Amino acids and acylcarnitines in white quadriceps muscle of Ndufs4 knockout versus wild-type mice

Ndufs4 encodes an accessory subunit of mitochondrial complex I. Mice lacking it develop a fatal encephalomyopathy that models Leigh syndrome. White quadriceps muscle was collected from knockout and wild-type male age-matched mice at 45-50 days after an overnight fast. It was analysed with a targeted LC-MS/MS panel of amino acids and acylcarnitines.

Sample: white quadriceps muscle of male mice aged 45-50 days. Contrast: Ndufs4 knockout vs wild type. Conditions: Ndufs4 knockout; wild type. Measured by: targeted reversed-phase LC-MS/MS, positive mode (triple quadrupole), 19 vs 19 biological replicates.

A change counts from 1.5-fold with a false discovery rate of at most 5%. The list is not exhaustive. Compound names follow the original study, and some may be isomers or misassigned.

Of 44 compounds compared, none was higher and 8 lower in “Ndufs4 knockout” than in “wild type”.

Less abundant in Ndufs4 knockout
Dimethylglycine: 2.6×, 18/19 agree; Aminoadipic acid: 2.5×, 18/19 agree; cis-4-Hydroxyproline: 2.2×, 17/19 agree; CAR 6:0: 1.9×, 16/19 agree; CAR 4:0: 1.8×, 18/19 agree; Proline: 1.7×, 18/19 agree; Citrulline: 1.7×, 16/19 agree; N-Acetylglutamic acid: 1.5×, 16/19 agree.

Every change that passed the test is a decrease. The falls span short- and medium-chain acylcarnitines (C4, C6), proline and hydroxyproline, and urea-cycle-related citrulline and N-acetylglutamate, along with dimethylglycine and aminoadipic acid. Knockout mice at this age are in the progressive phase of disease, so some differences may reflect systemic illness and reduced feeding as well as the muscle's own complex I defect.